Drosophila melanogaster BP1015 – DUF753 domain-containing protein [Q2PE19]

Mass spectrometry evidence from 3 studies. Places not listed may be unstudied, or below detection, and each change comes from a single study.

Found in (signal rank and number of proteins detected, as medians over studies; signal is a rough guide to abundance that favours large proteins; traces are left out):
  whole body — no. 2900 of 4300 (2 studies, 1300 to 4600)

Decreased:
  P. entomophila infection (6 h) vs uninfected, in dissected guts of adult male Drosophila melanogaster: 2.5-fold (n=5)
  P. entomophila infection (16 h) vs uninfected, in dissected guts of adult male Drosophila melanogaster: 3.7-fold (n=5)
  P. entomophila infection (16 h) vs uninfected, in dissected guts of adult female Drosophila melanogaster: 3.1-fold (n=5)